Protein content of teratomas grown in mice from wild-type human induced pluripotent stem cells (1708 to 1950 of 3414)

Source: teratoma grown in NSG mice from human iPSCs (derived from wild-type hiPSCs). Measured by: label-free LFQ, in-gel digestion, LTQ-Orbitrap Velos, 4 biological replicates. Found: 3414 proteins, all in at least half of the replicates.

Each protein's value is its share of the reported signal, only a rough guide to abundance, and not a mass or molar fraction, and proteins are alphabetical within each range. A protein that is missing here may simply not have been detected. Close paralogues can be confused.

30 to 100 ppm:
- AARS1 – Alanine--tRNA ligase, cytoplasmic
- ABCF1 – ATP-binding cassette sub-family F member 1
- ABHD12 – Lysophosphatidylserine lipase ABHD12
- ACAA1 – 3-ketoacyl-CoA thiolase, peroxisomal
- ACAD9 – Complex I assembly factor ACAD9, mitochondrial
- ACOX1 – Peroxisomal acyl-coenzyme A oxidase 1
- ACTR10 – Actin-related protein 10
- ADD3 – Gamma-adducin
- ADSL – Adenylosuccinate lyase
- AGL – Glycogen debranching enzyme
- ALAD – Delta-aminolevulinic acid dehydratase
- AMPD2 – AMP deaminase 2
- ANK2 – Ankyrin-2
- ANKFY1 – Rabankyrin-5
- ANO6 – Anoctamin-6
- AP1G1 – AP-1 complex subunit gamma-1
- AP1S1 – AP-1 complex subunit sigma-1A
- APOE – Apolipoprotein E
- ARF5 – ADP-ribosylation factor 5
- ARPIN – Arpin
- ASRGL1 – Isoaspartyl peptidase/L-asparaginase
- ATP1B1 – Sodium/potassium-transporting ATPase subunit beta-1
- ATP6V0D1 – V-type proton ATPase subunit d 1
- ATP6V1C1 – V-type proton ATPase subunit C 1
- ATP6V1D – V-type proton ATPase subunit D
- BAZ1B – Tyrosine-protein kinase BAZ1B
- BCL2L13 – Bcl-2-like protein 13
- BID – BH3-interacting domain death agonist
- BIN1 – Myc box-dependent-interacting protein 1
- C19orf25 – UPF0449 protein C19orf25
- CARM1 – Histone-arginine methyltransferase CARM1
- CCAR1 – Cell division cycle and apoptosis regulator protein 1
- CCDC124 – Coiled-coil domain-containing protein 124
- CDC5L – Cell division cycle 5-like protein
- CHMP5 – Charged multivesicular body protein 5
- CHP1 – Calcineurin B homologous protein 1
- CIAO2B – Cytosolic iron-sulfur assembly component 2B
- CKAP5 – Cytoskeleton-associated protein 5
- CNOT1 – CCR4-NOT transcription complex subunit 1
- CNOT9 – CCR4-NOT transcription complex subunit 9
- COA3 – Cytochrome c oxidase assembly factor 3 homolog, mitochondrial
- COASY – Bifunctional coenzyme A synthase
- COL4A2 – Collagen alpha-2(IV) chain
- COL5A2 – Collagen alpha-2(V) chain
- COMMD4 – COMM domain-containing protein 4
- COMMD8 – COMM domain-containing protein 8
- CREB1 – Cyclic AMP-responsive element-binding protein 1
- CSTF2T – Cleavage stimulation factor subunit 2 tau variant
- CTTN – Src substrate cortactin
- DAPL1 – Death-associated protein-like 1
- DCTD – Deoxycytidylate deaminase
- DDX21 – Nucleolar RNA helicase 2
- DDX39A – ATP-dependent RNA helicase DDX39A
- DDX46 – Probable ATP-dependent RNA helicase DDX46
- DFFA – DNA fragmentation factor subunit alpha
- DNAJB6 – DnaJ homolog subfamily B member 6
- DNAJC10 – DnaJ homolog subfamily C member 10
- DOCK7 – Dedicator of cytokinesis protein 7
- DPCD – Protein DPCD
- ECPAS – Proteasome adapter and scaffold protein ECM29
- EEA1 – Early endosome antigen 1
- EHD2 – EH domain-containing protein 2
- EIF2B3 – Translation initiation factor eIF2B subunit gamma
- EIF2S2 – Eukaryotic translation initiation factor 2 subunit 2
- EIF3H – Eukaryotic translation initiation factor 3 subunit H
- EIF3J – Eukaryotic translation initiation factor 3 subunit J
- EIF4G2 – Eukaryotic translation initiation factor 4 gamma 2
- EIF5B – Eukaryotic translation initiation factor 5B
- ELAVL3 – ELAV-like protein 3
- ENO3 – Beta-enolase
- ERC1 – ELKS/Rab6-interacting/CAST family member 1
- EXOSC2 – Exosome complex component RRP4
- FAF2 – FAS-associated factor 2
- FAHD2A – Oxaloacetate tautomerase FAHD2A, mitochondrial
- FAM114A1 – Protein NOXP20
- FAM241B – Protein FAM241B
- GINS4 – DNA replication complex GINS protein SLD5
- GLRX – Glutaredoxin-1
- GNA13 – Guanine nucleotide-binding protein subunit alpha-13
- GNAO1 – Guanine nucleotide-binding protein G(o) subunit alpha
- GNPNAT1 – Glucosamine 6-phosphate N-acetyltransferase
- GOLGA7 – Golgin subfamily A member 7
- GORASP2 – Golgi reassembly-stacking protein 2
- GOSR2 – Golgi SNAP receptor complex member 2
- GRPEL1 – GrpE protein homolog 1, mitochondrial
- GSPT1 – Eukaryotic peptide chain release factor GTP-binding subunit ERF3A
- GSTM4 – Glutathione S-transferase Mu 4
- GTPBP1 – GTP-binding protein 1
- H6PD – GDH/6PGL endoplasmic bifunctional protein
- HAPLN1 – Hyaluronan and proteoglycan link protein 1
- HDAC1 – Histone deacetylase 1
- HECTD1 – E3 ubiquitin-protein ligase HECTD1
- HGH1 – Protein HGH1 homolog
- HIBADH – 3-hydroxyisobutyrate dehydrogenase, mitochondrial
- HM13 – Signal peptide peptidase
- HMBS – Porphobilinogen deaminase
- HNRNPLL – Heterogeneous nuclear ribonucleoprotein L-like
- IFT25 – Intraflagellar transport protein 25 homolog
- IPO4 – Importin-4
- IQGAP2 – Ras GTPase-activating-like protein IQGAP2
- IRGQ – Immunity-related GTPase family Q protein
- ISCU – Iron-sulfur cluster assembly enzyme ISCU
- KDM1A – Lysine-specific histone demethylase 1A
- KPNA6/KPNA5 – Importin subunit alpha-7
- LAMP1 – Lysosome-associated membrane glycoprotein 1
- LANCL2 – LanC-like protein 2
- LBR – Delta(14)-sterol reductase LBR
- LHPP – Phospholysine phosphohistidine inorganic pyrophosphate phosphatase
- LMCD1 – LIM and cysteine-rich domains protein 1
- LYRM7 – Complex III assembly factor LYRM7
- LZTFL1 – Leucine zipper transcription factor-like protein 1
- MAGED2 – Melanoma-associated antigen D2
- MAP2 – Microtubule-associated protein 2
- MAPRE2 – Microtubule-associated protein RP/EB family member 2
- MARCHF5 – E3 ubiquitin-protein ligase MARCHF5
- MARCKS – Myristoylated alanine-rich C-kinase substrate
- ME2 – NAD-dependent malic enzyme, mitochondrial
- MED11 – Mediator of RNA polymerase II transcription subunit 11
- MFAP2 – Microfibrillar-associated protein 2
- MMS19 – MMS19 nucleotide excision repair protein homolog
- MRPL13 – Large ribosomal subunit protein uL13m
- MRPL43 – Large ribosomal subunit protein mL43
- MRPL54 – Large ribosomal subunit protein mL54
- MRPS22 – Small ribosomal subunit protein mS22
- MTOR – Serine/threonine-protein kinase mTOR
- MVK – Mevalonate kinase
- MYADM – Myeloid-associated differentiation marker
- MYBBP1A – Myb-binding protein 1A
- MYL6B – Myosin light chain 6B
- MYL9 – Myosin regulatory light polypeptide 9
- MYO1B – Unconventional myosin-Ib
- MYO1C – Unconventional myosin-Ic
- NADK2 – NAD kinase 2, mitochondrial
- NCKAP1 – Nck-associated protein 1
- NDUFV1 – NADH dehydrogenase [ubiquinone] flavoprotein 1, mitochondrial
- NLN – Neurolysin, mitochondrial
- NQO2 – Ribosyldihydronicotinamide dehydrogenase [quinone]
- NUBP1 – Cytosolic Fe-S cluster assembly factor NUBP1
- NUCB1 – Nucleobindin-1
- NUDT16 – U8 snoRNA-decapping enzyme
- NUDT4 – Diphosphoinositol polyphosphate phosphohydrolase 2
- NUP160 – Nuclear pore complex protein Nup160
- NUP205 – Nuclear pore complex protein Nup205
- NUP35 – Nucleoporin NUP35
- NXF1 – Nuclear RNA export factor 1
- OPA1 – Dynamin-like GTPase OPA1, mitochondrial
- OXCT1 – Succinyl-CoA:3-ketoacid coenzyme A transferase 1, mitochondrial
- PAF1 – RNA polymerase II-associated factor 1 homolog
- PAIP1 – Polyadenylate-binding protein-interacting protein 1
- PDE6D – Retinal rod rhodopsin-sensitive cGMP 3',5'-cyclic phosphodiesterase subunit delta
- PDLIM3 – PDZ and LIM domain protein 3
- PDZD11 – PDZ domain-containing protein 11
- PEF1 – Peflin
- PELP1 – Proline-, glutamic acid- and leucine-rich protein 1
- PGP – Glycerol-3-phosphate phosphatase
- PITHD1 – PITH domain-containing protein 1
- PLOD2 – Procollagen-lysine,2-oxoglutarate 5-dioxygenase 2
- PMVK – Phosphomevalonate kinase
- POLD2 – DNA polymerase delta subunit 2
- POLR2H – DNA-directed RNA polymerases I, II, and III subunit RPABC3
- PON2 – Serum paraoxonase/arylesterase 2
- PPL – Periplakin
- PPM1G – Protein phosphatase 1G
- PPP1R14B – Protein phosphatase 1 regulatory subunit 14B
- PPP2R5D – Serine/threonine-protein phosphatase 2A 56 kDa regulatory subunit delta isoform
- PPP4C – Serine/threonine-protein phosphatase 4 catalytic subunit
- PPP5C – Serine/threonine-protein phosphatase 5
- PQBP1 – Polyglutamine-binding protein 1
- PRIM2 – DNA primase large subunit
- PRKAG1 – 5'-AMP-activated protein kinase subunit gamma-1
- PRPF4 – U4/U6 small nuclear ribonucleoprotein Prp4
- PRRX1 – Paired mesoderm homeobox protein 1
- PSPH – Phosphoserine phosphatase
- PYCR3 – Pyrroline-5-carboxylate reductase 3
- RAB13 – Ras-related protein Rab-13
- RAB34 – Ras-related protein Rab-34
- RAB35 – Ras-related protein Rab-35
- RAB5A – Ras-related protein Rab-5A
- RAB5B – Ras-related protein Rab-5B
- RAE1 – mRNA export factor RAE1
- RALB – Ras-related protein Ral-B
- RANBP2 – E3 SUMO-protein ligase RanBP2
- RBFOX2/RBFOX1 – RNA binding protein fox-1 homolog 2
- RBM12 – RNA-binding protein 12
- RBM12B – RNA-binding protein 12B
- RBM4B – RNA-binding protein 4B
- RCC1 – Regulator of chromosome condensation
- RPS6KA3 – Ribosomal protein S6 kinase alpha-3
- RSL1D1 – Ribosomal L1 domain-containing protein 1
- SAMM50 – Sorting and assembly machinery component 50 homolog
- SDF2L1 – Stromal cell-derived factor 2-like protein 1
- SEC24C – Protein transport protein Sec24C
- SEH1L – Nucleoporin SEH1
- SEPTIN3 – Neuronal-specific septin-3
- SEPTIN8 – Septin-8
- SH3GLB1 – Endophilin-B1
- SLC25A12 – Electrogenic aspartate/glutamate antiporter SLC25A12, mitochondrial
- SLC25A24 – Mitochondrial adenyl nucleotide antiporter SLC25A24
- SMARCA1 – SWI/SNF-related matrix-associated actin-dependent regulator of chromatin subfamily A member 1
- SMARCE1 – SWI/SNF-related matrix-associated actin-dependent regulator of chromatin subfamily E member 1
- SMNDC1 – Survival of motor neuron-related-splicing factor 30
- SMU1 – WD40 repeat-containing protein SMU1
- SNAPIN – SNARE-associated protein Snapin
- SNW1 – SNW domain-containing protein 1
- SPC25 – Kinetochore protein Spc25
- SRC – Proto-oncogene tyrosine-protein kinase Src
- SRPRB – Signal recognition particle receptor subunit beta
- SRRM1 – Serine/arginine repetitive matrix protein 1
- STAT1 – Signal transducer and activator of transcription 1-alpha/beta
- STK26 – Serine/threonine-protein kinase 26
- SUGP2 – SURP and G-patch domain-containing protein 2
- SUN2 – SUN domain-containing protein 2
- TAGLN3 – Transgelin-3
- TBL1XR1/TBL1X – F-box-like/WD repeat-containing protein TBL1XR1
- TBL2 – Transducin beta-like protein 2
- TCERG1 – Transcription elongation regulator 1
- TECR – Very-long-chain enoyl-CoA reductase
- TEX10 – Testis-expressed protein 10
- TIGAR – Fructose-2,6-bisphosphatase TIGAR
- TIMM23/TIMM23B – Mitochondrial import inner membrane translocase subunit Tim23
- TIMM9 – Mitochondrial import inner membrane translocase subunit Tim9
- TMED7 – Transmembrane emp24 domain-containing protein 7
- TMLHE – Trimethyllysine dioxygenase, mitochondrial
- TMT1A – Thiol S-methyltransferase TMT1A
- TMX1 – Thioredoxin-related transmembrane protein 1
- TMX4 – Thioredoxin-related transmembrane protein 4
- TOP2A – DNA topoisomerase 2-alpha
- TOR1AIP2 – Torsin-1A-interacting protein 2, isoform IFRG15
- TRIM2 – Tripartite motif-containing protein 2
- TTC9C – Tetratricopeptide repeat protein 9C
- U2SURP – U2 snRNP-associated SURP motif-containing protein
- UBXN1 – UBX domain-containing protein 1
- UCHL5 – Ubiquitin carboxyl-terminal hydrolase isozyme L5
- UFD1 – Ubiquitin recognition factor in ER-associated degradation protein 1
- USP11 – Ubiquitin carboxyl-terminal hydrolase 11
- USP47 – Ubiquitin carboxyl-terminal hydrolase 47
- USP9X – Ubiquitin carboxyl-terminal hydrolase 9X
- VPS45 – Vacuolar protein sorting-associated protein 45
- VRK1 – Serine/threonine-protein kinase VRK1
- XPOT – Exportin-T
- XRN2 – 5'-3' exoribonuclease 2
- YARS1 – Tyrosine--tRNA ligase, cytoplasmic
- YPEL5 – Protein yippee-like 5